== pyrE, Orotate phosphoribosyltransferase, Staphylococcus aureus [Q2FZ70] ==

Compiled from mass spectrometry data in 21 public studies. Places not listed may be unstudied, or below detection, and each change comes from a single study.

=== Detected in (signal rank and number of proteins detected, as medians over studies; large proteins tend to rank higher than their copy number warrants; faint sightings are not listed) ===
* cultured cells; no. 510 of 1300 (16 studies, middle half 270 to 810)

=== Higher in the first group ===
* S. aureus Newman cultured in TSB; crizotinib (0.5x MIC, 1 h) vs untreated: 2.3x (n=3)
* ciprofloxacin-sensitive Staphylococcus aureus (strain NCTC 8325 background); A549 cell infection environment vs TSB medium: 2x (n=3)
* ciprofloxacin-resistant Staphylococcus aureus (strain NCTC 8325 background) vs ciprofloxacin-sensitive Staphylococcus aureus (strain NCTC 8325 background); ciprofloxacin-resistant vs ciprofloxacin-sensitive strain, both in TSB medium: 2.8x (n=3)
* Staphylococcus aureus USA300 JE2 strains grown in Mueller-Hinton broth; monensin-resistant mutant 2 vs susceptible parent strain: 1.6x (n=2)
* Staphylococcus aureus USA300 JE2 strains grown in Mueller-Hinton broth; monensin-resistant mutant 3 vs susceptible parent strain: 1.6x (n=2)
* Staphylococcus aureus USA300 JE2 strains grown in Mueller-Hinton broth; monensin-resistant mutant 4 vs susceptible parent strain: 1.8x (n=2)
* Staphylococcus aureus NCTC 8325 bacteria adhered to 3D-printed Ti-6Al-4V ELI surfaces for 8 h; TiO2 nanotube surface vs plain 3D-printed titanium surface: quantified only in TiO2 nanotubes (n=3)

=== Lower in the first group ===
* S. aureus Newman cultured in TSB; crizotinib (0.5x MIC, 2 h) vs untreated: 2.1x (n=3)
* ciprofloxacin-resistant Staphylococcus aureus (strain NCTC 8325 background); A549 cell infection environment vs TSB medium: 1.8x (n=3)
* Staphylococcus aureus NCTC 8325 cultures in exponential growth phase; 3.13 µM I16 vs DMSO, exponential phase: 2.1x (n=3)
* Staphylococcus aureus USA300 LAC wild-type cells grown in TSB; 500 µM 2,2-dipyridyl (6 h) vs untreated: 2.4x (n=3)
* Staphylococcus aureus USA300 Lac (JE2) cells; 6 µM L15 (5 h) vs DMSO: 1.6x (n=4)
* Staphylococcus aureus USA300 JE2 cultures in BHI broth; cefazolin (16 µg/mL) vs untreated: 2x (n=3)